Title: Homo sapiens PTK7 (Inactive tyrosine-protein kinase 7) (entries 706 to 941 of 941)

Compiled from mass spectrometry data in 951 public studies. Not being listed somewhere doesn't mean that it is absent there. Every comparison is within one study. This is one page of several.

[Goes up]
- human cerebral organoids derived from stem cells | day 25 vs day 0 of differentiation | 1.4× (n=4)
- colorectal carcinoma tissue vs colorectal adenoma tissue | colorectal cancer vs adenoma | 1.9× (n=30)
- extracellular matrix purified from cultured human dermal fibroblasts with inducible shRNA, treated with sorbitol | doxycycline-induced anti-PRSS35 shRNA vs anti-PRSS35 shRNA without doxycycline (DMSO) | 1.6× (n=3)
- conditioned medium of human DiFi colorectal cancer cells | 3D bioreactor vs 2D plate culture, exomeres | 31× (n=3)
- conditioned medium of human DiFi colorectal cancer cells | 3D bioreactor vs 2D plate culture, supermeres | 5.3× (n=3)
- embryoid bodies differentiated from human hi12 iPSCs vs human hi12 induced pluripotent stem cells | embryoid bodies vs iPSCs | 1.4× (n=3)
- embryoid bodies differentiated from human HS980 embryonic stem cells vs human HS980 embryonic stem cells | embryoid body differentiation vs undifferentiated stem cells | 1.7× (n=3)
- human EW-22 Ewing sarcoma cells with doxycycline-inducible EWSR1-FLI1 shRNA | doxycycline-induced EWSR1-FLI1 knockdown vs untreated | 1.5× (n=3)
- human EW-7 Ewing sarcoma cells with doxycycline-inducible EWSR1-FLI1 shRNA | doxycycline-induced EWSR1-FLI1 knockdown vs untreated | 2.1× (n=3)
- laser-microdissected epithelial cells from human fallopian tube lesions and high-grade serous carcinoma | invasive carcinoma vs FOXJ1-negative epithelium | 1.6× (n=6)
- culture medium of human HaCaT keratinocytes | V8 protease (24 h) vs vehicle control | 2.4× (n=5)
- human HEK293 cells | MRPS27 knockout vs wild type | 1.8× (n=4)
- human HEK293 Flp-In T-REx cells | ATP5MG-tFT vs ILE-Deg-tFT expression | 1.8× (n=4)
- extracellular vesicles from human HEK-293T cells | TSPAN2 overexpression vs CD63 overexpression | 1.6× (n=3)
- lysosomes purified from human HEK293T cells | LYSET knockout vs wild type | 4.1× (n=3)
- human Hep3B hepatoma cells with endogenous PNPLA3 (HiBiT-tagged) | PNPLA3-I148M vs wild-type PNPLA3 | 1.4× (n=8)
- hepatic progenitor cells (day 9 of differentiation) derived from human embryonic stem cells | HNF4A DNA-binding domain deletion vs wild type, at day 9 | 1.7× (n=4)
- proliferative early-passage human IMR90 lung fibroblasts | serum starvation (0.01% FBS, 1 day) vs complete medium | 1.5× (n=3)
- H9 human embryonic stem cells differentiating into induced neurons by NGN2 induction | day 2 vs day 0 of neuronal differentiation | 1.5× (n=2)
- H9 human embryonic stem cells differentiating into induced neurons by NGN2 induction | day 4 vs day 0 of neuronal differentiation | 1.6× (n=2)
- H9 human embryonic stem cells differentiating into induced neurons by NGN2 induction | day 6 vs day 0 of neuronal differentiation | 1.4× (n=2)
- human induced pluripotent stem cells differentiated into keratinocytes in culture | day 17 of differentiation vs day 0 | 1.9× (n=5)
- human NGN3-inducible iPSC-derived neurons (NGN3m line) differentiated in culture | day 5 vs day 0 of doxycycline-induced NGN3 differentiation | 1.6× (n=3)
- human NGN3-inducible iPSC-derived neurons (NGN3m line) differentiated in culture | day 5 vs day 3 of doxycycline-induced NGN3 differentiation | 1.5× (n=3)
- kidney organoids differentiated from human induced pluripotent stem cells | day 34 vs day 22 of differentiation | 2.6× (n=3)
- culture medium of human kidney PDGFRβ+ mesenchymal cells | TGF-β1 (48 h) vs untreated | 1.6× (n=3)
- culture medium of human kidney PDGFRβ+ mesenchymal cells | TGF-β1 (72 h) vs untreated | 1.7× (n=3)
- culture medium of human kidney PDGFRβ+ mesenchymal cells | TGF-β1 (96 h) vs untreated | 1.8× (n=3)
- liver tissue from patients with hepatocellular carcinoma | hepatocellular carcinoma tumor vs adjacent non-tumor tissue | 3.3× (n=124)
- human LUHMES cells differentiated towards neurons in culture | day 15 of differentiation vs day 0, wild type | 1.8× (n=3)
- human MCF7 breast cancer cells | STARD7 shRNA knockdown vs control shRNA | 2× (n=3)
- human MCF7 breast cancer cells | tamoxifen-resistant (TAMR) vs parental, both serum-starved and unstimulated | 1.5× (n=3)
- human MCF7 breast cancer cells | tamoxifen-resistant (TAMR) cells with 4-hydroxytamoxifen vs parental cells in normal medium | 1.6× (n=3)
- human MDA-MB-231 breast cancer cells | NEDD4 siRNA knockdown vs control siRNA | 1.4× (n=3)
- human MDA-MB-231 breast cancer cells | palbociclib (7 days) vs DMSO, in serum-containing medium | 1.6× (n=2)
- human MDA-MB-231 breast cancer cells | palbociclib (7 days) vs DMSO, serum-free medium for the last 24 h | 1.4× (n=3)
- neural progenitor cells differentiated from human induced pluripotent stem cells vs human induced pluripotent stem cells | neural progenitor cells vs pluripotent stem cells | 2.1× (n=6)
- human OCI-Ly7 diffuse large B cell lymphoma cells | EZH2 inhibitor vs DMSO | 1.7× (n=4)
- human PANC-1 pancreatic cancer cells | RMC-7977 (24 h) vs DMSO | 1.6× (n=3)
- human PANC-1 pancreatic cancer cells | RMC-7977 (168 h) vs DMSO | 3.2× (n=3)
- human PaTu-8988T pancreatic cancer cells | 5 uM brequinar (24 h) vs DMSO | 1.4× (n=3)
- human POE Ewing sarcoma cells with doxycycline-inducible EWSR1-FLI1 shRNA | doxycycline-induced EWSR1-FLI1 knockdown vs untreated | 1.6× (n=3)
- human ReNcell neural stem cells differentiated into neurons | day 3 vs day 0 of neuronal induction, 2D culture | 2× (n=2)
- human ReNcell neural stem cells differentiated into neurons | day 8 vs day 0 of neuronal induction, 2D culture | 2× (n=2)
- human ReNcell neural stem cells differentiated into neurons | day 18 vs day 0 of neuronal induction, 2D culture | 1.5× (n=2)
- human ReNcell neural stem cells differentiated into neurons | day 3 vs day 0 of neuronal induction, 3D culture | 1.4× (n=2)
- human SW620 colorectal adenocarcinoma cells | Pladienolide B (1.5 nM, 48 h) vs untreated | 1.3× (n=3)
- culture supernatant of human THP-1 cells | TNF plus cycloheximide (4 h) vs before treatment | 52× (n=4)
- culture supernatant of human THP-1 cells | TNF plus cycloheximide (24 h) vs before treatment | 10× (n=4)
- human naive pluripotent stem cells differentiated in 2D culture toward trophectoderm | 2% DMSO vs N2B27 medium without DMSO | 1.8×

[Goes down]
- human 22Rv1 prostate cancer cells | long-term zinc treatment vs untreated | 4.7× (n=3)
- human 22Rv1 prostate cancer cells vs human RWPE-1 benign prostate epithelial cells | 22Rv1 prostate cancer cells vs benign RWPE-1 cells, both in MEM | 3.3× (n=3)
- human A1847 ovarian cancer cells | dBET6-resistant vs parental | 1.7× (n=4)
- human A375 melanoma cells | BRAF inhibitor-resistant vs sensitive A375 cells | quantified only in Sensitive (n=3)
- human A375 melanoma cells | riboflavin-deficient vs 1 µM riboflavin medium, 96 h | 1.6× (n=5)
- human A375 melanoma cells | riboflavin-deficient vs 1 µM riboflavin medium, 144 h | 1.8× (n=5)
- human A375 melanoma cells | CR-1-31-B (10 nM, 36 h) vs DMSO | 1.7× (n=4)
- BRAF-inhibitor-resistant human A375R melanoma cells selected with PLX4032 | CR-1-31-B (10 nM, 36 h) vs DMSO | 1.7× (n=4)
- human A549 cells | influenza A virus infection (18 h) vs mock | 1.8× (n=3)
- adrenal gland tissue from children | adrenocortical tumour vs normal adrenal tissue | 2.4× (n=32)
- albumin-depleted amniotic fluid from pregnant women | about 26 weeks vs about 20 weeks of gestation | 1.4× (n=7)
- albumin-depleted amniotic fluid from pregnant women | about 31-33 weeks vs about 20 weeks of gestation | 1.7× (n=7)
- extracellular vesicles isolated from human amniotic fluid | term vs second trimester gestation | 3.5× (n=6)
- primary normal human bronchial epithelial cells (NHBE) grown in culture | SARS-CoV infection vs mock, both vehicle-treated | 2× (n=6)
- primary normal human bronchial epithelial cells (NHBE) grown in culture | SARS-CoV-2 infection vs mock, both vehicle-treated | 1.9× (n=6)
- human BT474 breast cancer cells | 20 µM E2 vs untreated | 1.8× (n=4)
- human Caco-2 cells | TNFa-mix vs untreated | 1.6× (n=6)
- differentiated epithelial cells of human colon organoids grown in vitro vs stem cells of human colon organoids grown in vitro | differentiated cells vs stem cells | 5.5× (n=3)
- goblet cells of human colon organoids grown in vitro vs stem cells of human colon organoids grown in vitro | goblet cells vs stem cells | 1.8× (n=3)
- colorectal cancer patient-derived organoid cells expanded in culture | interferon gamma (600 ng/ml, 48 h) vs DMSO vehicle control | 2.1× (n=3)
- cortical neurons differentiated from human induced pluripotent stem cells vs neural progenitor cells differentiated from human induced pluripotent stem cells | neurons vs neural progenitor cells | 3.8× (n=6)
- 10-week cortical organoids differentiated from human induced pluripotent stem cells vs human induced pluripotent stem cells (UCLiOO017-A-1 line) | cortical organoids (IDMA medium) vs undifferentiated iPSCs | 5.3× (n=3)
- 10-week cortical organoids differentiated from human induced pluripotent stem cells vs human induced pluripotent stem cells (UCLiOO017-A-1 line) | cortical organoids (BrainPhys medium) vs undifferentiated iPSCs | 26× (n=3)
- CT5-3hTERT cancer-associated fibroblast spheroids | everolimus vs DMSO | 1.7× (n=3)
- CT5-3hTERT cancer-associated fibroblast spheroids | omipalisib vs DMSO | 1.7× (n=3)
- cultured human cells | covalent PIN1 inhibitor CL41 vs DMSO | 1.5× (n=2)
- cultured human cells | covalent PIN1 inhibitor CL71 vs DMSO | 1.3× (n=2)
- human cultured cells | cysteine vs untreated | 1.9× (n=3)
- human neocortex-derived neuroepithelial stem cell cultures | 30 days of differentiation vs undifferentiated stem cells | 1.6× (n=3)
- human neocortex-derived neuroepithelial stem cell cultures | 90 days of differentiation vs undifferentiated stem cells | 1.5× (n=3)
- adipocytes differentiated in culture from stromal vascular fraction cells of human subcutaneous adipose tissue | rosiglitazone vs solvent control | 6× (n=7)
- human DU145 prostate cancer cells | menadione vs untreated | 1.7× (n=4)
- pan-cytokeratin-positive keratinocytes laser-microdissected from FFPE skin biopsies of people | toxic epidermal necrolysis vs healthy skin | 2× (n=5)
- microdissected parenchymal regions of pancreas from pancreatic ductal adenocarcinoma patients | neoplastic parenchyma vs histologically healthy acinar parenchyma | 1.9× (n=9)
- human gingival fibroblasts cultured in vitro | HSV-1 infection 36 h vs 0 h | 1.8× (n=3)
- human gingival fibroblasts cultured in vitro | HSV-1 infection 48 h vs 0 h | 1.8× (n=3)
- human gingival fibroblasts cultured in vitro | HSV-1 infection 72 h vs 0 h | 2.2× (n=3)
- human HCT116 colorectal cancer cells | BRG1 knockout after 8 months vs early time point | 1.3× (n=2)
- human HCT116 cells with auxin-inducible degron-tagged UPF1 | auxin-induced UPF1 depletion (24 h) vs DMSO | 1.6× (n=4)
- human HEK293T cells | chronic heat stress 39 °C for 1 day vs 37 °C, wild type | 1.6× (n=3)
- human HEK293T cells | 10-fold excess cysteine vs complete medium (24 h) | 1.9× (n=4)
- human HEK293T cells | MG132 vs DMSO in complete medium | 1.5× (n=4)
- human HEK293T cells | MG132 vs DMSO in cysteine-free medium | 1.7× (n=4)
- CD34-positive hematopoietic stem cells from mobilized peripheral blood of healthy donors, expanded in vitro | 14 days on 2D polystyrene vs day 0 | 2.2× (n=4)
- human induced pluripotent stem cells undergoing hepatogenic differentiation | day 12 of HC3X differentiation vs day 0 undifferentiated | 3.2× (n=4)
- human induced pluripotent stem cells undergoing hepatogenic differentiation | day 20 of HC3X differentiation vs day 0 undifferentiated | 3× (n=4)
- hepatic progenitor cells (day 9 of differentiation) derived from human embryonic stem cells | HNF4A SUMO consensus motif mutant (K365R, D367A) vs wild type, at day 9 | 2× (n=4)
- human HFF-1 foreskin fibroblasts | HCMV infection (48 h) vs mock, in wild-type cells | 1.6× (n=4)
- human HFF-1 foreskin fibroblasts | HCMV infection (72 h) vs mock, in wild-type cells | 2.5× (n=4)
- human HFF-1 foreskin fibroblasts | HCMV infection (48 h) vs mock, in ZAP knockout cells | 1.7× (n=4)
- human HFF-1 foreskin fibroblasts | HCMV infection (72 h) vs mock, in ZAP knockout cells | 2.4× (n=4)
- human HFF-1 foreskin fibroblast cells | monkeypox virus infection (24 h) vs mock infection (24 h) | 2.2× (n=5)
- human HFFF-TERT fibroblasts, cell-surface glycoprotein enrichment | vaccinia virus infection (18 h) vs mock | 1.7× (n=2)
- cell surface of human HF-TERT fibroblasts infected with HCMV for 72 h | HCMV lacking UL148 and UL148D vs wild-type HCMV | 1.8× (n=2)
- human HT-29 colorectal adenocarcinoma cells | 50 µM mitragynine (24 h) vs DMSO vehicle | 2× (n=5)
- human IMR-32 neuroblastoma cells stably transduced with shRNA lentivirus | PHLDA1 silencing vs control shRNA | 1.5× (n=5)
- proliferative early-passage human IMR90 lung fibroblasts | DMAG-17 (3 days) vs untreated | 1.6× (n=3)
- human hiPSC-derived Ngn2-induced neurons vs human hiPSCs | Ngn2-induced neurons (18 days) vs hiPSCs | 2.4× (n=2)
- human iPSC-derived NGN2-induced glial-free excitatory neurons (igNeurons) differentiated from iPSCs | 9 days of differentiation vs undifferentiated iPSCs | 3.4× (n=3)
- human iPSC-derived NGN2-induced glial-free excitatory neurons (igNeurons) differentiated from iPSCs | day 40 neurons vs undifferentiated iPSCs | 3.3× (n=3)
- human iPSC-derived cells carrying doxycycline-inducible NGN2, cultured feeder-free | day 7 of neuronal induction vs undifferentiated iPSCs | 4× (n=3)
- human iPSC-derived cells carrying doxycycline-inducible NGN2, cultured feeder-free | day 14 of neuronal induction vs undifferentiated iPSCs | 3.2× (n=3)
- human induced pluripotent stem cells 201B7 vs human dermal fibroblasts HDF1388 in culture | iPSC 201B7 vs parental dermal fibroblasts | 4.8× (n=3)
- small extracellular vesicles from the supernatant of human iPSC-derived astrocytes | JC polyomavirus infection (day 21) vs mock infection | 2.4× (n=4)
- small extracellular vesicles from the supernatant of human iPSC-derived astrocytes | TNFα and IL-1β stimulation (14 days) vs unstimulated | 2.1× (n=5)
- human iPSC-derived cardiomyocytes | day 60 vs day 5 of maturation, wild type | 1.9× (n=3)
- human KOLF2.1J iPSCs differentiated into neurons in culture | day 7 of neuronal differentiation vs undifferentiated iPSCs | 1.7× (n=5)
- human KOLF2.1J iPSCs differentiated into neurons in culture | day 10 of neuronal differentiation vs undifferentiated iPSCs | 2.3× (n=5)
- human KOLF2.1J iPSCs differentiated into neurons in culture | day 14 of neuronal differentiation vs undifferentiated iPSCs | 2.1× (n=5)
- human KOLF2.1J iPSCs differentiated into neurons in culture | day 21 of neuronal differentiation vs undifferentiated iPSCs | 2.1× (n=5)
- human KOLF2.1J iPSCs differentiated into neurons in culture | day 28 of neuronal differentiation vs undifferentiated iPSCs | 2.7× (n=5)
- human Ff-I01 iPSCs differentiated into hepatocyte-like cells in 2D culture | day 21 of differentiation vs day 0 iPSCs | 2.6× (n=3)
- human jejunal enteroids derived from adult stem cells | basal-out suspension culture vs Matrigel culture, both in differentiation medium for 6 days | 13× (n=4)
- human jejunal enteroids derived from adult stem cells | apical-out suspension culture vs Matrigel culture, both in differentiation medium for 6 days | 80× (n=4)
- human JMSU1 bladder cancer cells | erdafitinib-resistant vs parental | 2× (n=3)
- human Jurkat T cells | activation for 18 h vs unstimulated | 1.8× (n=3)
- human K029A melanoma cells | chronic BRAF-inhibitor resistant vs parental, both DMSO-treated | 3.6× (n=3)
- human LNCaP cells grown in charcoal-stripped serum medium | 10 nM R1881 vs ethanol vehicle | 2.7× (n=3)
- human LNCaP cells | compound T (48 h) vs DMSO | 2.7× (n=3)
- membrane proteins from human lung adenocarcinoma cell lines | CL1-5 cell line vs CL1-0 cell line | 3.3× (n=3)
- human MCF-7 breast cancer cells | FGF2 (24 h) vs control | 1.8× (n=3)
- human MCF-7 breast cancer cells | FGF4 (24 h) vs control | 1.7× (n=3)
- human MCF7 breast cancer cells | CDS2 knockout vs control sgRNA | 1.6× (n=4)
- human MCF7 breast cancer cells | long-term estrogen-deprived (LTED) vs parental, both serum-starved and unstimulated | 1.9× (n=3)
- human MCF7 breast cancer cells | long-term estrogen-deprived (LTED) cells in their own estrogen-free medium vs parental cells in normal medium | 1.5× (n=3)
- human MD55A3 melanoma cells | IFNγ (250 U/ml, 48 h) vs untreated | 4.3× (n=2)
- human MDA-MB-231 breast cancer cells vs human MCF-10A breast epithelial cells | MDA-MB-231 triple-negative breast cancer cells vs non-tumorigenic MCF-10A cells | 3× (n=9)
- human MDA-MB-231 triple-negative breast cancer cells | radioresistant vs parental (radiosensitive) | 11× (n=3)
- primary human myotubes differentiated in culture from skeletal muscle myoblasts in serum-free medium | day 10 vs day 1 of differentiation, without IGF1 | 1.7× (n=4)
- primary human myotubes differentiated in culture from skeletal muscle myoblasts in serum-free medium | day 10 vs day 1 of differentiation, with IGF1 | 1.7× (n=4)
- human OE33 oesophageal adenocarcinoma cells | radioresistant OE33R vs parental radiosensitive OE33P | 1.5× (n=4)
- human OMM2.5 uveal melanoma cells expressing Cas9 with a doxycycline-inducible CDS2 sgRNA | doxycycline-induced CDS2 knockout vs DMSO vehicle | 1.4× (n=3)
- pancreatic cells differentiated in vitro from human embryonic stem cell line HUES8 | day 59 duct-like organoids vs day 13 pancreatic progenitors | 3× (n=3)
- conditioned medium of human pancreatic stellate cells | crenolanib vs PDGFB | 4× (n=3)
- human PC3 cells | compound T (48 h) vs DMSO | 3.1× (n=3)
- human induced pluripotent stem cell-derived retinal pigment epithelium monolayers | 12 h after enzymatic dissociation vs undissociated monolayer | 1.4× (n=3)
- human RPE1 cells arrested in G1 with palbociclib | enlarged cells vs contact-inhibited cells, both in palbociclib for 6 days | 1.4× (n=3)
- in vitro differentiated human SGBS adipocytes | 10 µM TBBPS vs DMSO (4 days) | 1.6× (n=4)
- in vitro differentiated human SGBS adipocytes | rosiglitazone vs DMSO (8 days) | 1.7× (n=3)
- in vitro differentiated human SGBS adipocytes | 10 µM TBBPA vs DMSO (8 days) | 1.8× (n=4)
- in vitro differentiated human SGBS adipocytes | 10 µM TBBPS vs DMSO (8 days) | 1.7× (n=4)
- in vitro differentiated human SGBS adipocytes | 10 µM TCBPS vs DMSO (8 days) | 1.7× (n=4)
- human SH-SY5Y neuroblastoma cells | differentiated vs undifferentiated, wild type | 1.6× (n=3)
- full-thickness skin biopsies from leg wounds of healthy older adults | 2 days after wounding vs 1 day after wounding | 1.3× (n=14)
- patient-derived SU-DIPGXIII diffuse midline glioma cells | FB23-2 (8 µM, 24 h) vs DMSO | 2× (n=3)
- human SUM159 breast cancer cells | MZ1-resistant vs parental | 2.9× (n=4)
- human SW620 colorectal cancer cells | oxaliplatin vs untreated, both with OGT knockdown | quantified only in siOGT (n=3)
- human U251 glioblastoma cells under continuous temozolomide treatment | temozolomide for 6 days vs untreated | 1.5× (n=5)
- human U251 glioblastoma cells under continuous temozolomide treatment | temozolomide for 10 days vs untreated | 1.5× (n=5)
- human U-2 OS osteosarcoma cells | 32 °C vs 37 °C in non-silencing control cells | 1.8× (n=4)
- human U-2 OS osteosarcoma cells | 32 °C vs 37 °C in CPSF6 knockdown cells | 2× (n=4)

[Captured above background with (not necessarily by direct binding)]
- anti-FLAG pull-downs from human AC16 cardiomyocytes | FLAG-PLIN5 pull-down vs FLAG-β-Gal pull-down | quantified only in PLIN5 wt IP (n=3)
- anti-FLAG pull-downs from human AC16 cardiomyocytes | FLAG-PLIN5(Δ461-463) pull-down vs FLAG-β-Gal pull-down | quantified only in PLIN5 Δ461-463 IP (n=3)
- surface-biotinylated proteins from immortalized human astrocyte cell line | biotin-labelled surface pull-down vs no-biotin control | quantified only in Astro biotin (n=3)
- streptavidin pull-downs of surface proximity-biotinylated proteins from human BLM melanoma cells | anti-PD-L1 proximity biotinylation pull-down vs IgG1 isotype control | 4.6× (n=3)
- pull-downs with NeutrAvidin beads from lysates of human bone marrow stromal cells | 6psHA pull-down vs biotin alone | 3.9× (n=5)
- anti-FLAG pull-downs from human BT-12 atypical teratoid rhabdoid tumor cells | 3xFLAG-AMBRA1 pull-down vs 3xFLAG alone | 2.1× (n=5)
- co-immunoprecipitates from transfected human cells | IL-12alpha co-IP vs empty vector, both UV-irradiated | 7.8× (n=3)
- avidin pull-downs from cultured human epithelial cells surface-labelled on ice | furan-biotin BF with NBS oxidation vs DMSO only | quantified only in BF + NBS (n=3)
- avidin pull-downs from cultured human epithelial cells surface-labelled on ice | furan-biotin BF6 with NBS oxidation vs DMSO only | quantified only in BF6 + NBS (n=3)
- anti-V5 nanobody pull-downs from Toxoplasma gondii ME49-infected human foreskin fibroblasts | V5-MOSPD2 pull-down vs untagged control pull-down | quantified only in V5-MOSPD2 bait (n=2)
- anti-FLAG pull-downs from human HaCaT keratinocytes expressing FLAG-tagged dengue virus envelope protein | wild-type envelope pull-down vs control pull-down | 3.2× (n=3)
- BirA*-FLAG bait BioID streptavidin pull-downs from human Flp-In T-REx 293 cells | Kir2.1 wild-type BioID vs transmembrane control BioID | quantified only in Kir2.1 WT (n=3)
- BirA*-FLAG bait BioID streptavidin pull-downs from human Flp-In T-REx 293 cells | Kir2.1 Δ314-315 mutant BioID vs transmembrane control BioID | quantified only in Kir2.1 mutant (n=3)
- streptavidin pull-downs from human Flp-In T-REx HEK293 cells expressing BirA* fusion proteins, treated with tetracycline and biotin | EPHB6-BirA*-FLAG pull-down vs YFP-BirA*-FLAG control | quantified only in EPHB6 bait (n=3)
- cell surface of human 293T cells | biotinylated glycoproteins vs non-biotinylated background, parental cells | 230× (n=4)
- cell surface of human 293T cells | biotinylated glycoproteins vs non-biotinylated background, TECPR2 mutant cells | 200× (n=4)
- probe-labelled, click-enriched proteins from human HEK293T cells overexpressing ZDHHC20 | ZDHHC20(Y181G) vs wild-type ZDHHC20, both labelled with 18-Bz probe | 2× (n=4)
- NeutrAvidin pull-downs of clicked lipid-probe-labelled proteins from human HEK293T cells | YnPal probe vs palmitic acid control | quantified only in YnPal wild type (n=2)
- Virotrap particle anti-FLAG pull-downs from human HEK293T cells | PXN N-terminal proteoform pull-down vs eDHFR control | 2× (n=3)
- anti-FLAG pull-downs from human HEK293T cells transiently transfected with 3xFLAG-TMEM106B | wild-type FLAG-TMEM106B pull-down vs negative control | 3.8× (n=3)
- anti-FLAG pull-downs from human HEK293T cells transiently transfected with 3xFLAG-TMEM106B | FLAG-TMEM106B K3A/K14A pull-down vs negative control | 4.1× (n=3)
- anti-FLAG pull-downs from human HEK293T cells transiently transfected with 3xFLAG-TMEM106B | FLAG-TMEM106B C61S/C64S pull-down vs negative control | 3.1× (n=3)
- anti-FLAG pull-downs from human HEK293T cells co-expressing PLD3 and FICD | PLD3-FLAG pull-down vs untagged PLD3 control | quantified only in PLD3-FLAG bait (n=3)
- streptavidin pull-downs from human HEK293 T-REx cells expressing BirA*-FLAG fusions, induced with tetracycline and treated with biotin | EPHA2-BirA*-FLAG BioID vs YFP-BirA*-FLAG control | quantified only in EPHA2 BioID (n=3)
- streptavidin pull-downs of biotinylated proteins from human HEK293 T-REx cells expressing miniTurboID-V5 | PRICKLE3 miniTurboID vs miniTurboID alone | 3.2× (n=5)
- GFP-Trap pull-downs from lentivirally transduced human HUVECs | mEGFP-SEC22B pull-down vs mEGFP alone pull-down | quantified only in SEC22B-GFP (n=3)
- streptavidin pull-downs from patient-derived glioblastoma culture U3047MG | endocytosed biotinylated capture vs control capture, hypoxia | 4.7× (n=3)
- streptavidin pull-downs from patient-derived glioblastoma culture U3017MG | surface-biotinylated capture vs control capture, hypoxia | 20× (n=3)
- streptavidin pull-downs from patient-derived glioblastoma culture U3017MG | endocytosed biotinylated capture vs control capture, hypoxia | 5.5× (n=3)

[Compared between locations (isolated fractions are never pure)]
- Homo sapiens | embryonal carcinoma cells vs foreskin fibroblasts | 19× lower (n=3)
- Homo sapiens | blood outgrowth endothelial cells vs umbilical vein endothelial cells, both untreated | 3.3× lower (n=3)
- Homo sapiens | cancer-associated fibroblasts vs cancer cell lines | 11× higher (n=3)
- Homo sapiens cardiac progenitor cells extracellular vesicles | P1 subpopulation vs unfractionated bulk sEVs | 3.5× higher (n=4)
- small extracellular vesicles from human cardiac progenitor cell cultures, SEC-separated | P1 vs P2 subpopulation | 4× higher (n=4)
- Homo sapiens cultured cells | nucleus vs cytoplasm in mock-infected cells | 3.8× lower (n=4)
- conditioned medium of human DiFi colorectal cancer cells | supermeres vs extracellular vesicle pellet, 2D culture | quantified only in Supermere 2D (n=3)
- conditioned medium of human DiFi colorectal cancer cells | supermeres vs extracellular vesicle pellet, 3D culture | 2.5× higher (n=3)
- conditioned medium of human DiFi colorectal cancer cells grown in a 3D hollow-fiber bioreactor | non-vesicular fraction vs small EVs | 28× lower (n=4)
- Homo sapiens | embryonic stem cells vs foreskin fibroblasts | 6.1× lower (n=3)
- laser-capture microdissected formalin-fixed lung tissue from humans | epithelium overlying fibroblastic foci vs IPF alveoli | 1.8× higher (n=11)
- Homo sapiens | fibroblasts vs embryonic stem cells | 2.2× higher (n=3)
- laser-capture microdissected formalin-fixed lung tissue from humans | fibroblastic foci vs IPF alveoli | 3.7× higher (n=12)
- Homo sapiens | fibroblasts vs iPSCs | 3.2× higher (n=3)
- Homo sapiens | foreskin fibroblasts vs H9 embryonic stem cells | 1.4× higher (n=3)
- Homo sapiens | foreskin fibroblasts vs HS980 embryonic stem cells | 1.6× higher (n=3)
- Homo sapiens foreskin fibroblasts | nuclear vs cytoplasmic fraction, mock-infected | 2.3× lower (n=3)
- Homo sapiens plasma membrane | HBMEC/ciB vs hCMEC/D3 plasma membrane | 5× lower (n=3)
- Homo sapiens | immortalized HCMEC/D3 cells vs primary HBMVEC | 2.5× higher (n=3)
- human HEK293T cells expressing cleavable epitope-tagged REEP5 | microsomes vs cell lysate | 1.8× higher (n=3)
- human HEK293T cells expressing cleavable epitope-tagged SEC61b | microsomes vs cell lysate | 1.5× higher (n=3)
- Homo sapiens | hepatic stellate cells vs hepatocytes | quantified only in Stellate cells (n=3)
- Homo sapiens | HepG2 cells vs PH5CH hepatocytes | 1.5× higher (n=3)
- Homo sapiens | HT-29 cells vs iPSCs | 2.3× lower (n=3)
- Homo sapiens | HUVECs vs iPSCs | 7.2× lower (n=3)
- Homo sapiens | hiPS cells vs HEK293 cells, both carrying inducible KRAB-dCas9 | 4× higher (n=3)
- extracellular vesicles from conditioned medium of human Jurkat cells | 100,000 g pellet vs 10,000 g pellet | 2.1× higher (n=3)
- Homo sapiens | KURAMOCHI vs OVSAHO cells | 1.5× higher (n=6)
- Homo sapiens | KURAMOCHI vs NIHOVCAR3 cells | 2.9× higher (n=6)
- Homo sapiens | KURAMOCHI vs CAOV3 cells | 3× higher (n=6)
- extracellular vesicles from human MDA-MB-231 breast cancer cells | MoVes vs small EVs | 1.6× higher (n=3)
- human neural stem cells | nucleus vs cytosol | 1.6× higher (n=4)
- Homo sapiens | islets vs exocrine tissue, non-pregnant | 1.9× higher (n=6)
- Homo sapiens | stroma vs tumor epithelium | 6.3× higher (n=15)
- Homo sapiens | RKO cells vs iPSCs | 1.8× lower (n=3)
- Homo sapiens cell surface | RS4;11 B-ALL cells vs EBV B lymphoblastoid cells | 62× higher (n=3)
- human SW480 colorectal cancer cells | small extracellular vesicles vs cell lysate | 14× higher (n=3)
- human SW480 colorectal cancer cells | large extracellular vesicles vs cell lysate | 11× higher (n=3)
- human SW480 colorectal cancer cells | small membrane-bound remnants vs cell lysate | 3.9× higher (n=3)
- human SW620 colorectal cancer cells | small extracellular vesicles vs cell lysate | 11× higher (n=3)
- human SW620 colorectal cancer cells | large extracellular vesicles vs cell lysate | 13× higher (n=3)
- human SW620 colorectal cancer cells | small membrane-bound remnants vs cell lysate | 4.1× higher (n=3)
- Homo sapiens | fibroblast-like synoviocytes vs mesenchymal stromal cells | 3× lower (n=5)
- Homo sapiens trophectoderm stem cells | extracellular vesicles vs whole cell lysate | 37× higher (n=6)

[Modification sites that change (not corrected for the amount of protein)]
- S784 phosphorylation (Q13308): differentiated human SGBS adipocytes at day 12 | 2 µM rosiglitazone vs solvent control | quantified only in solvent (n=4)
- S784 phosphorylation (Q13308): differentiated human SGBS adipocytes at day 12 vs human SGBS preadipocytes | differentiated adipocytes (solvent) vs preadipocytes | quantified only in solvent (n=4)